Homo sapiens ISG20L2 (Interferon-stimulated 20 kDa exonuclease-like 2) (entries 1 to 165 of 330)

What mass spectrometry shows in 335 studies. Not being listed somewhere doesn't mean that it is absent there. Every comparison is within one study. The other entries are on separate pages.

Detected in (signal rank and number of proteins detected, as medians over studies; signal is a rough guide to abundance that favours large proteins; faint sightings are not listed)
- PLB-985 cells — rank 1000 of 5900 (1 study)
- PL-21 cells — rank 1100 of 5700 (1 study)
- SKM-1 cells — rank 1100 of 6000 (1 study)
- NCI-H929 cells — rank 1500 of 8500 (1 study)
- HaCaT cells (Homo sapiens with Human alphaherpesvirus 1) — rank 1400 of 6600 (1 study)
- UT-7 cells — rank 1500 of 5900 (1 study)
- A549-ACE2 cells (Homo sapiens with Severe acute respiratory syndrome-related coronavirus) — rank 1500 of 5700 (1 study)
- ERα-CALUX cells — rank 1400 of 4700 (1 study)
- SIG-M5 cells — rank 1600 of 5800 (1 study)
- MM6 cells — rank 1700 of 5900 (1 study)
- OCI-AML5 cells — rank 1700 of 5900 (1 study)
- ME-1 cells — rank 1700 of 5800 (1 study)
- OV231 cells — rank 2000 of 7200 (1 study)
- HEL92.1.7 cells — rank 1900 of 5800 (1 study)
- PEO1 cells — rank 2000 of 6300 (1 study)
- KG-1 cells — rank 1900 of 6000 (1 study)
- RC-K8 cells — rank 2200 of 7800 (1 study)
- SD-1 cells — rank 1900 of 5700 (1 study)
- RS4;11 cells — rank 1900 of 5800 (1 study)
- ML-2 cells — rank 1900 of 5800 (1 study)
- induced neurons — rank 1800 of 4700 (2 studies, 1300 to 2300)
- OCI-AML3 cells — rank 2100 of 6000 (1 study)
- T cells — rank 2000 of 5400 (1 study)
- MEL202 R625G-DEG cells — rank 2400 of 7900 (1 study)
- OCI-AML2 cells — rank 2100 of 6100 (1 study)
- JJN-3 cells — rank 2500 of 8400 (1 study)
- Kasumi-1 cells — rank 2200 of 5900 (1 study)
- MOLM-13 cells — rank 2200 of 5800 (3 studies, 2000 to 6300)
- Mono-Mac-6 cells — rank 2200 of 6000 (1 study)
- KG-1a cells — rank 2200 of 6000 (1 study)
- colorectal tumor — rank 2600 of 8000 (2 studies, 1800 to 3300)
- U937 cells — rank 2100 of 5400 (4 studies, 1800 to 4400)
- LS180 cells — rank 3100 of 11000 (1 study)
- KM12 cells — rank 2200 of 5500 (2 studies, 1900 to 2500)
- SNU-423 cells — rank 2400 of 6600 (1 study)
- Hep3B2.1-7 cells — rank 2400 of 6600 (1 study)
- testis — rank 2300 of 5700 (1 study)
- MD55A3 cells — rank 2600 of 7700 (1 study)
- JeKo-1 cells — rank 2200 of 5500 (1 study)
- T-ALL cells — rank 2600 of 7500 (1 study)
- Huh7 cells (Homo sapiens with Severe acute respiratory syndrome coronavirus 2) — rank 2700 of 7600 (1 study)
- NB4 cells — rank 2400 of 6000 (1 study)
- LPS141 cells — rank 2500 of 6600 (1 study)
- 293T cells (Homo sapiens with Severe acute respiratory syndrome coronavirus 2) — rank 2700 of 7600 (1 study)
- 293T cells — rank 2700 of 7600 (1 study)
- AMO-1 cells — rank 1600 of 2600 (1 study)
- SCC-25 cells — rank 1800 of 3300 (1 study)
- 1BR3-hTERT cells — rank 2700 of 7400 (1 study)
- OECM-1 cells — rank 2600 of 6700 (1 study)
- glioblastoma cells — rank 2700 of 7200 (1 study)
- cancer cell lines — rank 2700 of 6900 (2 studies, 1900 to 3500)
- SK-OV-3 cells — rank 2100 of 3900 (1 study)
- Flp-In T-REx 293 cells — rank 3000 of 8300 (1 study)
- EOL-1 cells — rank 2600 of 5900 (1 study)
- KYSE-270 cells — rank 3100 of 8300 (1 study)
- 22Rv1 cells — rank 2800 of 6600 (2 studies, 2300 to 3200)
- A549-ACE2 cells — rank 2600 of 5700 (3 studies, 1800 to 4200)
- T-REx-293 cells — rank 3300 of 8900 (1 study)
- metastatic pancreatic ductal adenocarcinoma tumor — rank 2900 of 7000 (1 study)
- EGI-1 cells — rank 2600 of 5800 (1 study)
- OPM-2 cells — rank 3100 of 8100 (1 study)
- embryonic stem cells — rank 3300 of 9000 (3 studies, 3000 to 3700)
- prostate cancer cells — rank 3500 of 9600 (1 study)
- A375 cells — rank 2900 of 6500 (8 studies, middle half 2300 to 3300)
- A549-ACE2 cells (Homo sapiens with Severe acute respiratory syndrome coronavirus 2) — rank 2700 of 5700 (3 studies, 1800 to 3900)
- osteosarcoma cells — rank 3100 of 7100 (1 study)
- PSN1 cells — rank 3500 of 8900 (1 study)
- RKO cells — rank 3100 of 7000 (5 studies, 1500 to 4000)
- MCF7 and T47D cells — rank 3200 of 7400 (1 study)
- N/TERT-1 keratinocytes — rank 3100 of 6900 (1 study)
- embryoid bodies — rank 3200 of 7200 (1 study)
- HMC3 cells — rank 3400 of 8100 (2 studies, 2800 to 3900)
- HL-60 cells — rank 2800 of 5700 (3 studies, 1900 to 3400)
- Huh7 cells (Homo sapiens with SARS coronavirus) — rank 3000 of 6500 (1 study)
- THP-1 cells — rank 2900 of 6100 (9 studies, middle half 2300 to 3300)
- GP2d cells — rank 3000 of 6200 (1 study)
- HSC-6 cells — rank 2200 of 3200 (1 study)
- HaCaT cells — rank 3500 of 8400 (3 studies, 1200 to 5100)
- MCF-7 cells — rank 3400 of 7800 (11 studies, middle half 3200 to 4700)
- HEK293T cells — rank 3100 of 6300 (19 studies, middle half 2600 to 3400)
- NBL-S cells — rank 2400 of 3900 (1 study)
- SUM159PT cells — rank 3200 of 6800 (2 studies, 2600 to 3800)
- CD4+CCR6+ T cells — rank 2800 of 5000 (1 study)
- CD4+ T cells — rank 3400 of 7700 (2 studies, 1800 to 5000)
- SET-2 cells — rank 3000 of 5900 (1 study)
- trophectoderm-like cells — rank 3700 of 8600 (1 study)
- NLF cells — rank 2400 of 3600 (1 study)
- SH-SY5Y cells — rank 3400 of 7500 (12 studies, middle half 3100 to 4000)
- giant cell tumor of bone cells — rank 3300 of 7000 (1 study)
- SK-N-BE(2) cells (Homo sapiens with Human alphaherpesvirus 3) — rank 3000 of 5600 (1 study)
- SK-N-BE(2) cells — rank 3000 of 5600 (1 study)
- mesenchymal stem cells — rank 3200 of 6300 (1 study)
- Huh7 cells (Homo sapiens with MERS coronavirus) — rank 3400 of 6900 (1 study)
- induced pluripotent stem cells — rank 3600 of 7900 (7 studies, 2500 to 4700)
- MFM223 and MDA-MB-231 cells — rank 3400 of 6900 (1 study)
- A2780 cells — rank 3600 of 7600 (2 studies, 2600 to 4600)
- NALM-6 cells — rank 3700 of 8100 (1 study)
- KCNR cells — rank 3800 of 8700 (1 study)
- HEK293 cells — rank 3500 of 7300 (19 studies, middle half 2900 to 4500)
- TIG-3 cells — rank 3400 of 6700 (1 study)
- cultured cancer cells — rank 3800 of 8300 (1 study)
- cultured breast cell line — rank 3500 of 6900 (1 study)
- SU.86.86 cells — rank 3700 of 7900 (1 study)
- A375R cells — rank 3100 of 5600 (1 study)
- AML cells — rank 3100 of 5700 (1 study)
- BLM cells — rank 3700 of 7700 (1 study)
- OV81.2 cells — rank 3600 of 7200 (1 study)
- D283 Med cells — rank 4100 of 9600 (1 study)
- BE(2)-C cells — rank 3100 of 5400 (2 studies, 1900 to 4400)
- THP-1 macrophages — rank 3100 of 5500 (3 studies, 1600 to 3100)
- H460 cells — rank 3400 of 6500 (1 study)
- 1321N1 cells — rank 4400 of 11000 (1 study)
- Huh7 cells — rank 3700 of 7500 (8 studies, middle half 3300 to 4100)
- U2OS cells — rank 3700 of 7500 (6 studies, 2600 to 6000)
- SKOV3-IP1 cells — rank 3400 of 6300 (1 study)
- Merkel cell carcinoma xenograft tumor (Homo sapiens with Mus musculus) — rank 4500 of 11000 (1 study)
- SCaBER cells — rank 3200 of 5400 (1 study)
- SEM cells — rank 3900 of 8100 (1 study)
- SK-N-BE(2)-C cells — rank 3000 of 4700 (1 study)
- gastric cancer cell lines — rank 3800 of 7500 (1 study)
- iPSC-derived cardiomyocytes — rank 4100 of 8600 (2 studies, 3900 to 4300)
- NCI-H2030 cells — rank 3900 of 7900 (1 study)
- SK-MEL-147 cells — rank 3900 of 8000 (1 study)
- H441 cells — rank 3900 of 7700 (2 studies, 3700 to 4100)
- MAST109 cells — rank 4100 of 8700 (1 study)
- AC16 cells (Homo sapiens with Severe acute respiratory syndrome coronavirus 2) — rank 2900 of 4400 (1 study)
- THP-1 macrophages (Homo sapiens with Vaccinia virus) — rank 3800 of 7200 (1 study)
- Calu-3 cells — rank 3800 of 7400 (1 study)
- MDA-MB-468 cells — rank 4200 of 8800 (2 studies, 3800 to 4500)
- OVCAR-3 cells — rank 4200 of 8700 (2 studies, 2400 to 6000)
- iPSC-derived neurons — rank 4000 of 8200 (2 studies, 2500 to 5600)
- HK-2 cells (Homo sapiens with Severe acute respiratory syndrome coronavirus 2) — rank 3000 of 4300 (1 study)
- MM.1S cells — rank 3400 of 5600 (6 studies, 1900 to 4100)
- Calu-3 cells (Homo sapiens with Severe acute respiratory syndrome coronavirus 2) — rank 3900 of 7400 (2 studies, 3700 to 4000)
- leukemic stem/progenitor cells — rank 4000 of 7800 (1 study)
- LNCaP AI cells — rank 3700 of 6700 (1 study)
- Caco-2 cells (Homo sapiens with Severe acute respiratory syndrome coronavirus 2) — rank 3600 of 6100 (2 studies, 3000 to 4200)
- bone marrow mesenchymal stem cells — rank 3800 of 7100 (1 study)
- mobilized peripheral blood CD34+ cells — rank 4200 of 8300 (1 study)
- GAMG cells — rank 3700 of 6600 (1 study)
- PC-3 cells — rank 4000 of 7600 (3 studies, 3800 to 5200)
- Panc 10.05 cells — rank 3400 of 5500 (1 study)
- aortic smooth muscle cells — rank 3300 of 5300 (1 study)
- T47D cells — rank 3500 of 5900 (1 study)
- SK-MEL-2 cells — rank 4100 of 8000 (1 study)
- colorectal cancer organoids — rank 3700 of 6200 (1 study)
- A549 cells — rank 3800 of 6900 (11 studies, middle half 3300 to 4900)
- RPMI-8226 cells — rank 3600 of 6200 (2 studies, 3400 to 3900)
- PANC-1 cells — rank 3800 of 6600 (3 studies, 2900 to 3800)
- colon cancer cells — rank 3600 of 6100 (1 study)
- K562 cells — rank 3900 of 7100 (13 studies, middle half 3100 to 4300)
- medulloblastoma — rank 4000 of 7200 (1 study)
- HMy2.C1R cells — rank 4100 of 7700 (1 study)
- MIA PaCa-2 cells — rank 3900 of 6900 (4 studies, 2900 to 4500)
- Jurkat cells — rank 4100 of 7600 (6 studies, 2700 to 5200)
- HT-1080 cells — rank 4300 of 8500 (2 studies, 4200 to 4500)
- SW480 cells — rank 4300 of 8200 (2 studies, 4200 to 4400)
- HCT116 cells — rank 4300 of 8100 (8 studies, middle half 3500 to 4700)
- LNCaP cells — rank 3900 of 6700 (3 studies, 2800 to 4600)
- HEK293T cells (Homo sapiens with Severe acute respiratory syndrome coronavirus 2) — rank 3400 of 5200 (1 study)
- HT-29 cells — rank 4100 of 7500 (5 studies, 2400 to 5800)
- LP-1 cells — rank 4300 of 8100 (1 study)
- LM2 cells — rank 4100 of 7400 (1 study)
- K029A cells — rank 3900 of 6600 (1 study)
- HepG2 cells — rank 4300 of 8000 (10 studies, middle half 3900 to 4900)